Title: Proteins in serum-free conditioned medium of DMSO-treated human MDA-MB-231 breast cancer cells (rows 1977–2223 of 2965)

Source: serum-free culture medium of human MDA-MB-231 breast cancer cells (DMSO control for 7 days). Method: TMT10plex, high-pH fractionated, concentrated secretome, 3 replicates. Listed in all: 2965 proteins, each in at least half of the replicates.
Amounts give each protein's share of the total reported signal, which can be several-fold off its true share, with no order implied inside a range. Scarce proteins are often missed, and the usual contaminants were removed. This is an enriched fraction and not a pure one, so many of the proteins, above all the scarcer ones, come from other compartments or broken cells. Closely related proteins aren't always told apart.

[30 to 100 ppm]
- AAMDC Mth938 domain-containing protein; known location: cytoplasm
- AAR2 Protein AAR2 homolog
- ACACA Acetyl-CoA carboxylase 1; known location: cytoplasm and cytosol
- ACIN1 Apoptotic chromatin condensation inducer in the nucleus; known location: nucleus and nucleoplasm
- ACOT1 Acyl-coenzyme A thioesterase 1; known location: cytoplasm and cytosol
- ADAMTSL4 ADAMTS-like protein 4; known location: secreted and extracellular space
- ADISSP Adipose-secreted signaling protein; known location: secreted
- AIDA Axin interactor, dorsalization-associated protein
- AKR1C3 Aldo-keto reductase family 1 member C3; known location: cytoplasm
- ALYREF THO complex subunit 4; known location: nucleus and cytoplasm
- ANP32E Acidic leucine-rich nuclear phosphoprotein 32 family member E; known location: cytoplasm and nucleus
- AP3M1 AP-3 complex subunit mu-1; known location: Golgi and cytoplasmic vesicle membrane
- APLP1 Amyloid beta precursor like protein 1; known location: cell membrane and cytoplasm
- APMAP Adipocyte plasma membrane-associated protein; known location: membrane
- ARHGAP35 Rho GTPase-activating protein 35; known location: cytoplasm and cytoskeleton
- ARHGEF2 Rho guanine nucleotide exchange factor 2; known location: cytoplasm and cytoskeleton
- ARPP19 cAMP-regulated phosphoprotein 19; known location: cytoplasm
- ASL Argininosuccinate lyase
- ATG7 Ubiquitin-like modifier-activating enzyme ATG7; known location: cytoplasm and preautophagosomal structure
- ATP5IF1 ATPase inhibitor, mitochondrial; known location: mitochondrion
- ATP6V1D V-type proton ATPase subunit D; known location: membrane and cytoplasmic vesicle
- B3GNT3 N-acetyllactosaminide beta-1,3-N-acetylglucosaminyltransferase 3; known location: Golgi
- B4GALT4 Beta-1,4-galactosyltransferase 4; known location: Golgi and secreted
- BCAT2 Branched-chain-amino-acid aminotransferase, mitochondrial; known location: mitochondrion
- BIN1 Myc box-dependent-interacting protein 1; known location: nucleus and cytoplasm
- BZW2 eIF5-mimic protein 1; known location: cytoplasm
- C12orf57 Protein C10; known location: cytoplasm
- C15orf40 UPF0235 protein C15orf40
- C3P1 Putative protein C3P1
- CBFB Core-binding factor subunit beta; known location: nucleus
- CCDC43 Coiled-coil domain-containing protein 43
- CD151 CD151 antigen; known location: cell membrane
- CD82 CD82 antigen; known location: cell membrane and cytoplasmic vesicle
- CD9 CD9 antigen; known location: cell membrane and membrane
- CDC26 Anaphase-promoting complex subunit CDC26; known location: nucleus
- CDCP1 CUB domain-containing protein 1; known location: cell membrane and secreted
- CDKN2AIPNL CDKN2AIP N-terminal-like protein
- CFAP20 Cilia- and flagella-associated protein 20; known location: nucleus and cytoplasm
- CLASP1 CLIP-associating protein 1; known location: cytoplasm and cytoskeleton
- COMMD6 COMM domain-containing protein 6; known location: nucleus and cytoplasm
- COMT Catechol O-methyltransferase; known location: cytoplasm and cell membrane
- COPS8 COP9 signalosome complex subunit 8; known location: cytoplasm and nucleus
- CST4 Cystatin-S; known location: secreted
- CSTF1 Cleavage stimulation factor subunit 1; known location: nucleus
- CUL4A Cullin-4A
- CXCL1 Growth-regulated alpha protein; known location: secreted
- DCK Deoxycytidine kinase; known location: nucleus
- DDI2 Protein DDI1 homolog 2; known location: cytoplasm and cytosol
- DDR1 Epithelial discoidin domain-containing receptor 1; known location: cell membrane and secreted
- DDX19A ATP-dependent RNA helicase DDX19A; known location: cytoplasm and nucleus
- DDX19B ATP-dependent RNA helicase DDX19B; known location: cytoplasm and nucleus
- DIS3L2 DIS3-like exonuclease 2; known location: cytoplasm and p-body
- DLGAP4 Disks large-associated protein 4; known location: membrane
- DNAJC13 DnaJ homolog subfamily C member 13; known location: early endosome and early endosome membrane
- DNMBP Dynamin-binding protein; known location: cytoplasm and Golgi
- DNPH1 5-hydroxymethyl-dUMP N-hydrolase; known location: cytoplasm and nucleus
- DPYS Dihydropyrimidinase
- DR1 Protein Dr1; known location: nucleus
- DSC2 Desmocollin-2; known location: cell membrane and cell junction
- DYNLL1 Dynein light chain 1, cytoplasmic; known location: cytoplasm and cytoskeleton
- DYNLL2 Dynein light chain 2, cytoplasmic; known location: cytoplasm and cytoskeleton
- ECH1 Delta(3,5)-Delta(2,4)-dienoyl-CoA isomerase, mitochondrial; known location: mitochondrion and peroxisome
- EIF3D Eukaryotic translation initiation factor 3 subunit D; known location: cytoplasm
- EMD Emerin; known location: nucleus
- ETFA Electron transfer flavoprotein subunit alpha, mitochondrial; known location: mitochondrion
- F10 Coagulation factor X; known location: secreted
- F13A1 Coagulation factor XIII A chain; known location: cytoplasm and secreted
- FAM98B Protein FAM98B; known location: nucleus and cytoplasm
- FKBP5 Peptidyl-prolyl cis-trans isomerase FKBP5; known location: cytoplasm and nucleus
- FN3KRP Ketosamine-3-kinase
- FNBP1 Formin-binding protein 1; known location: cytoplasm and cytoskeleton
- FUBP3 Far upstream element-binding protein 3; known location: nucleus
- FURIN Furin; known location: Golgi and cell membrane
- FXR1 RNA-binding protein FXR1; known location: cytoplasm and cytoplasmic ribonucleoprotein granule
- GABARAPL2 Gamma-aminobutyric acid receptor-associated protein-like 2; known location: cytoplasmic vesicle and autophagosome
- GALNT1 Polypeptide N-acetylgalactosaminyltransferase 1; known location: Golgi and secreted
- GALNT18 Polypeptide N-acetylgalactosaminyltransferase 18; known location: Golgi
- GET4 Golgi to ER traffic protein 4 homolog; known location: cytoplasm and cytosol
- GIGYF2 GRB10-interacting GYF protein 2
- GLT8D1 Glycosyltransferase 8 domain-containing protein 1; known location: membrane
- GNPDA2 Glucosamine-6-phosphate deaminase 2; known location: cytoplasm
- GPRC5A Retinoic acid-induced protein 3; known location: cell membrane and cytoplasmic vesicle membrane
- GSTK1 Glutathione S-transferase kappa 1; known location: peroxisome
- GSTZ1 Maleylacetoacetate isomerase; known location: cytoplasm
- H2BC18 Histone H2B type 2-F; known location: nucleus and chromosome
- HAT1 Histone acetyltransferase type B catalytic subunit; known location: nucleus and mitochondrion
- HBS1L HBS1-like protein; known location: cytoplasm
- HDDC2 5'-deoxynucleotidase HDDC2
- HDHD2 Haloacid dehalogenase-like hydrolase domain-containing protein 2
- HINT2 Adenosine 5'-monophosphoramidase HINT2; known location: mitochondrion
- HIP1R Huntingtin-interacting protein 1-related protein; known location: cytoplasm and perinuclear region
- HLA-DPB1 HLA class II histocompatibility antigen, DP beta 1 chain; known location: cell membrane and endoplasmic reticulum
- HLA-DRA HLA class II histocompatibility antigen, DR alpha chain; known location: cell membrane and endoplasmic reticulum
- HLA-DRB1 HLA class II histocompatibility antigen, DRB1 beta chain; known location: cell membrane and endoplasmic reticulum
- HMGN3 High mobility group nucleosome-binding domain-containing protein 3; known location: nucleus
- HSBP1 Heat shock factor-binding protein 1; known location: nucleus
- HSD17B10 3-hydroxyacyl-CoA dehydrogenase type-2; known location: mitochondrion
- HTATSF1 17S U2 SnRNP complex component HTATSF1; known location: nucleus and chromosome
- IFI35 Interferon-induced 35 kDa protein; known location: cytoplasm and nucleus
- IFIT5 Interferon-induced protein with tetratricopeptide repeats 5; known location: cell projection and ruffle membrane
- IFT27 Intraflagellar transport protein 27 homolog; known location: cell projection and cilium
- IGFBP5 Insulin-like growth factor-binding protein 5; known location: secreted and cytoplasm
- ILDR2 Immunoglobulin-like domain-containing receptor 2; known location: endoplasmic reticulum and cell junction
- INPP1 Inositol polyphosphate 1-phosphatase
- IRF3 Interferon regulatory factor 3; known location: cytoplasm and nucleus
- ITGA6 Integrin alpha-6; known location: cell membrane
- ITSN1 Intersectin-1; known location: endomembrane system and synapse
- KAZALD1 Kazal-type serine protease inhibitor domain-containing protein 1; known location: secreted and extracellular space
- KIF2A Kinesin-like protein KIF2A; known location: cytoplasm and cytoskeleton
- LAMA3 Laminin subunit alpha-3; known location: secreted and extracellular space
- LARP1 La-related protein 1; known location: cytoplasm and cytoplasmic granule
- LPP Lipoma-preferred partner; known location: nucleus and cytoplasm
- LRP11 Low-density lipoprotein receptor-related protein 11; known location: membrane
- LRRC40 Leucine-rich repeat-containing protein 40
- LSM12 Protein LSM12; known location: cytoplasm
- LSM4 U6 snRNA-associated Sm-like protein LSm4; known location: nucleus
- MAN1A2 Mannosyl-oligosaccharide 1,2-alpha-mannosidase IB; known location: Golgi
- MAP2K2 Dual specificity mitogen-activated protein kinase kinase 2; known location: cytoplasm and membrane
- MAPK9 Mitogen-activated protein kinase 9; known location: cytoplasm and nucleus
- MCCC2 Methylcrotonoyl-CoA carboxylase beta chain, mitochondrial; known location: mitochondrion
- MERTK Tyrosine-protein kinase Mer; known location: cell membrane
- METAP1 Methionine aminopeptidase 1; known location: cytoplasm
- MIEN1 Migration and invasion enhancer 1; known location: cytoplasm and cytosol
- MIX23 Protein MIX23
- MMS19 MMS19 nucleotide excision repair protein homolog; known location: nucleus and cytoplasm
- MOB1B MOB kinase activator 1B; known location: cytoplasm and nucleus
- MOCOS Molybdenum cofactor sulfurase
- MTA2 Metastasis-associated protein MTA2; known location: nucleus
- MVB12A Multivesicular body subunit 12A; known location: cytoplasm and nucleus
- MYCBP c-Myc-binding protein; known location: cytoplasm and nucleus
- MYH10 Myosin-10; known location: cell projection and lamellipodium
- MYH8 Myosin-8; known location: cytoplasm and myofibril
- MYO9B Unconventional myosin-IXb; known location: cytoplasm and cell cortex
- NCBP2 Nuclear cap-binding protein subunit 2; known location: nucleus and cytoplasm
- NDNF Protein NDNF; known location: secreted
- NDRG3 Protein NDRG3
- NDUFAB1 Acyl carrier protein, mitochondrial; known location: mitochondrion
- NECAP2 Adaptin ear-binding coat-associated protein 2; known location: cytoplasmic vesicle and clathrin-coated vesicle membrane
- NEK9 Serine/threonine-protein kinase Nek9; known location: cytoplasm and nucleus
- NOL3 Nucleolar protein 3; known location: nucleus and nucleolus
- NTMT1 N-terminal Xaa-Pro-Lys N-methyltransferase 1; known location: nucleus
- NUB1 NEDD8 ultimate buster 1; known location: nucleus
- NUDCD3 NudC domain-containing protein 3
- NUFIP2 FMR1-interacting protein NUFIP2; known location: nucleus and cytoplasm
- NUP37 Nucleoporin Nup37; known location: chromosome and centromere
- NUP43 Nucleoporin Nup43; known location: chromosome and centromere
- OGFR Opioid growth factor receptor; known location: cytoplasm and nucleus
- PAGE5 P antigen family member 5
- PBK Lymphokine-activated killer T-cell-originated protein kinase
- PCBD1 Pterin-4-alpha-carbinolamine dehydratase; known location: cytoplasm and nucleus
- PCDH12 Protocadherin-12; known location: cell membrane and cell junction
- PDCD10 Programmed cell death protein 10; known location: cytoplasm and Golgi
- PDXP Chronophin; known location: cytoplasm and cytosol
- PEF1 Peflin; known location: cytoplasm and endoplasmic reticulum
- PHF6 PHD finger protein 6; known location: nucleus and nucleolus
- PITRM1 Presequence protease, mitochondrial; known location: mitochondrion
- PLRG1 Pleiotropic regulator 1; known location: nucleus
- PMVK Phosphomevalonate kinase; known location: cytoplasm and cytosol
- PODXL Podocalyxin; known location: apical cell membrane and cell projection
- PODXL2 Podocalyxin-like protein 2; known location: membrane
- POFUT2 GDP-fucose protein O-fucosyltransferase 2; known location: endoplasmic reticulum and Golgi
- POLR2L DNA-directed RNA polymerases I, II, and III subunit RPABC5; known location: nucleus and nucleolus
- PPFIA1 Liprin-alpha-1; known location: cytoplasm and cell cortex
- PPP1R14B Protein phosphatase 1 regulatory subunit 14B; known location: cytoplasm
- PPP1R18 Phostensin; known location: cytoplasm and cytoskeleton
- PPT2 Lysosomal thioesterase PPT2; known location: lysosome
- PPWD1 Peptidylprolyl isomerase domain and WD repeat-containing protein 1; known location: nucleus
- PRPF3 U4/U6 small nuclear ribonucleoprotein Prp3; known location: nucleus
- PRPF4 U4/U6 small nuclear ribonucleoprotein Prp4; known location: nucleus
- PRPS1 Ribose-phosphate pyrophosphokinase 1
- PSME3IP1 PSME3-interacting protein; known location: nucleus
- PSMG1 Proteasome assembly chaperone 1; known location: cytoplasm and endoplasmic reticulum
- PTPN12 Tyrosine-protein phosphatase non-receptor type 12; known location: cytoplasm and cell junction
- PTPRZ1 Receptor-type tyrosine-protein phosphatase zeta; known location: cell membrane and secreted
- PYCARD Apoptosis-associated speck-like protein containing a CARD; known location: cytoplasm and inflammasome
- PYCR3 Pyrroline-5-carboxylate reductase 3; known location: cytoplasm
- RAB21 Ras-related protein Rab-21; known location: endoplasmic reticulum and Golgi
- RAB22A Ras-related protein Rab-22A; known location: endosome membrane and cell membrane
- RABEP1 Rab GTPase-binding effector protein 1; known location: cytoplasm and early endosome
- RAC2 Ras-related C3 botulinum toxin substrate 2; known location: cytoplasm
- RAD50 DNA repair protein RAD50; known location: nucleus and chromosome
- RBM39 RNA-binding protein 39; known location: nucleus
- REPS1 RalBP1-associated Eps domain-containing protein 1; known location: membrane and clathrin-coated pit
- RHOC Rho-related GTP-binding protein RhoC; known location: cell membrane and cleavage furrow
- RHOG Rho-related GTP-binding protein RhoG; known location: cell membrane
- RPAP3 RNA polymerase II-associated protein 3
- RPE Ribulose-phosphate 3-epimerase
- RPIA Ribose-5-phosphate isomerase
- RPL37A Large ribosomal subunit protein eL43; known location: cytoplasm
- RPS26 Small ribosomal subunit protein eS26; known location: cytoplasm and cytosol
- RRAGC Ras-related GTP-binding protein C; known location: cytoplasm and nucleus
- S100A16 Protein S100-A16; known location: nucleus and nucleolus
- SAA1 Serum amyloid A-1 protein; known location: secreted
- SAA2 Serum amyloid A-2 protein; known location: secreted
- SELENBP1 Methanethiol oxidase; known location: nucleus and cytoplasm
- SERINC1 Serine incorporator 1; known location: endoplasmic reticulum
- SERPINA10 Protein Z-dependent protease inhibitor; known location: secreted
- SERPINB2 Plasminogen activator inhibitor 2; known location: cytoplasm and secreted
- SERPINB7 Serpin B7; known location: cytoplasm
- SETD3 Actin-histidine N-methyltransferase; known location: cytoplasm and nucleus
- SF3B4 Splicing factor 3B subunit 4; known location: nucleus
- SF3B5 Splicing factor 3B subunit 5; known location: nucleus
- SH3GLB1 Endophilin-B1; known location: cytoplasm and Golgi
- SHBG Sex hormone-binding globulin; known location: secreted
- SHISA5 Protein shisa-5; known location: endoplasmic reticulum and nucleus
- SLC16A3 Monocarboxylate transporter 4; known location: cell membrane and basolateral cell membrane
- SMAD4 Mothers against decapentaplegic homolog 4; known location: cytoplasm and nucleus
- SMC1A Structural maintenance of chromosomes protein 1A; known location: nucleus and chromosome
- SMU1 WD40 repeat-containing protein SMU1; known location: cytoplasm and nucleus
- SNAP29 Synaptosomal-associated protein 29; known location: cytoplasm and Golgi
- SNW1 SNW domain-containing protein 1; known location: nucleus
- SNX1 Sorting nexin-1; known location: endosome membrane and Golgi
- SNX27 Sorting nexin-27; known location: early endosome membrane and cytoplasm
- SRP54 Signal recognition particle subunit SRP54; known location: nucleus and cytoplasm
- SRP72 Signal recognition particle subunit SRP72; known location: cytoplasm and endoplasmic reticulum
- STAU1 Double-stranded RNA-binding protein Staufen homolog 1; known location: cytoplasm and rough endoplasmic reticulum
- STXBP2 Syntaxin-binding protein 2
- SUMO2 Small ubiquitin-related modifier 2; known location: nucleus and pml body
- SUMO4 Small ubiquitin-related modifier 4
- TACC2 Transforming acidic coiled-coil-containing protein 2; known location: cytoplasm and nucleus
- TCAF1 TRPM8 channel-associated factor 1; known location: cell membrane
- THOC3 THO complex subunit 3; known location: nucleus
- THSD4 Thrombospondin type-1 domain-containing protein 4; known location: secreted and extracellular space
- TNFSF15 Tumor necrosis factor ligand superfamily member 15; known location: membrane and secreted
- TOM1L2 TOM1-like protein 2
- TPRKB EKC/KEOPS complex subunit TPRKB; known location: cytoplasm and cytosol
- TRIOBP TRIO and F-actin-binding protein; known location: nucleus and cytoplasm
- TSC22D1 TSC22 domain family protein 1; known location: cytoplasm and nucleus
- TUBA1A Tubulin alpha-1A chain; known location: cytoplasm and cytoskeleton
- TWF1 Twinfilin-1; known location: cytoplasm and cytoskeleton
- UBA5 Ubiquitin-like modifier-activating enzyme 5; known location: cytoplasm and nucleus
- UBA7 Ubiquitin-like modifier-activating enzyme 7; known location: cytoplasm and nucleus
- UBE2G1 Ubiquitin-conjugating enzyme E2 G1
- UBE2V2 Ubiquitin-conjugating enzyme E2 variant 2
- UBE3A Ubiquitin-protein ligase E3A; known location: cytoplasm and nucleus
- UBR7 Putative E3 ubiquitin-protein ligase UBR7
- UNC13D Protein unc-13 homolog D; known location: cytoplasm and membrane
- URM1 Ubiquitin-related modifier 1; known location: cytoplasm
- USP15 Ubiquitin carboxyl-terminal hydrolase 15; known location: cytoplasm and nucleus
- USP7 Ubiquitin carboxyl-terminal hydrolase 7; known location: nucleus and cytoplasm
- WFS1 Wolframin; known location: endoplasmic reticulum and cytoplasmic vesicle
- XYLT2 Xylosyltransferase 2; known location: Golgi and secreted
- YAP1 Transcriptional coactivator YAP1; known location: cytoplasm and nucleus
- ZFAND1 AN1-type zinc finger protein 1; known location: cytoplasm and stress granule
- ZFYVE16 Zinc finger FYVE domain-containing protein 16; known location: cytoplasm and early endosome membrane
- ZNF622 Cytoplasmic 60S subunit biogenesis factor ZNF622; known location: cytoplasm and nucleus
- ZNRD2 Protein ZNRD2; known location: cytoplasm